**PF3D7_1464000 (YL1 nuclear protein, putative), Plasmodium falciparum**

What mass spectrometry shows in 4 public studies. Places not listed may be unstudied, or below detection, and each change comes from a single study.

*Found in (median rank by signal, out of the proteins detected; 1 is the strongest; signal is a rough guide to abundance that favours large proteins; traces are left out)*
* asexual blood stage (Plasmodium falciparum with Homo sapiens) [#1700 of 5900 (1 study)]
* gametocytes [#2100 of 4300 (1 study)]
* cultured cells [#2300 of 3800 (2 studies, 1800 to 2800)]

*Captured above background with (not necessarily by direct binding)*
* GFP-trap pull-downs from nuclear extract of mixed-stage asexual Plasmodium falciparum 3D7 parasites | PHD2-GFP pull-down vs control beads | 5.3× (n=4)
* GFP-trap pull-downs from nuclear extract of mixed-stage asexual Plasmodium falciparum 3D7 parasites | BDP1-GFP pull-down vs control beads | 3.6× (n=4)
* GFP-trap pull-downs from nuclear extract of mixed-stage asexual Plasmodium falciparum 3D7 parasites | PF3D7_0306100-GFP pull-down vs control beads | 6.3× (n=4)
* GFP-trap pull-downs from nuclear extract of mixed-stage asexual Plasmodium falciparum 3D7 parasites | PF3D7_1225200-GFP pull-down vs control beads | 7.9× (n=4)